Gstm6l Glutathione S-transferase, Rattus norvegicus [A0A0G2K6L4]

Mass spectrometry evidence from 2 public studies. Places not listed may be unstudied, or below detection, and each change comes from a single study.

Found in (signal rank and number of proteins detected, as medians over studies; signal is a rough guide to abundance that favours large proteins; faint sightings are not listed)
* bone marrow mesenchymal stromal cells  #2400 of 7300 (1 study)
* kidney  #2800 of 5100 (1 study)

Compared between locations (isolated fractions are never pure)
* lung vs kidney — Rattus norvegicus — 2.4× lower (n=4)
* testis vs kidney — Rattus norvegicus — 2.6× lower (n=4)